## MMP9 (Matrix metalloproteinase-9) in Bos taurus

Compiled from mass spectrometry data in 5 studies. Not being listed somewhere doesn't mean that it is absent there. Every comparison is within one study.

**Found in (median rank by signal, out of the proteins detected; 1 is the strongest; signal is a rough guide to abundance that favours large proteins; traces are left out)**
milk somatic cells; rank 230 of 1500 (1 study)
milk; rank 280 of 410 (1 study)
peripheral blood lymphocytes; rank 770 of 1900 (1 study)

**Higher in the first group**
TNFα/IL-6/sIL-6R cytokines vs untreated — culture medium of knee articular cartilage explants from 1-2-week-old calves — 30-fold (n=3)
injury plus cytokines vs untreated — culture medium of knee articular cartilage explants from 1-2-week-old calves — 56-fold (n=3)

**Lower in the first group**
dexamethasone vs none, both with cytokines — culture medium of knee articular cartilage explants from 1-2-week-old calves — 14-fold (n=3)
dexamethasone vs none, both with injury plus cytokines — culture medium of knee articular cartilage explants from 1-2-week-old calves — 16-fold (n=3)
heat inactivation after EV depletion vs no heat inactivation — small extracellular vesicles isolated by ultracentrifugation from foetal bovine serum — 2-fold (n=3)
heat inactivation after EV depletion vs heat inactivation before EV depletion — small extracellular vesicles isolated by ultracentrifugation from foetal bovine serum — 3.1-fold (n=3)
pokeweed mitogen (48 h) vs unstimulated, in BNP immune deviant cows — peripheral blood lymphocytes of cows whose calves had bovine neonatal pancytopenia (immune deviant phenotype) — 5.9-fold (n=2)